XP_005662305.1 (asporin isoform X1), Sus scrofa

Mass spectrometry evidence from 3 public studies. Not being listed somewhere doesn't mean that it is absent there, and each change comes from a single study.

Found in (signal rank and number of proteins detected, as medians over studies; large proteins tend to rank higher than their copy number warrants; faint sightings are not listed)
  maxillary alveolar bone | no. 36 of 430 (1 study)
  mandibular alveolar bone | no. 47 of 400 (1 study)
  skeletal muscle (upper arm) | no. 220 of 1600 (1 study)
  skeletal muscle | no. 280 of 1800 (2 studies, 200 to 360)
  biceps femoris muscle | no. 220 of 910 (1 study)
  skeletal muscle (thigh) | no. 340 of 1700 (1 study)
  triceps brachii muscle | no. 370 of 950 (1 study)
  heart | no. 810 of 1300 (2 studies, 470 to 1100)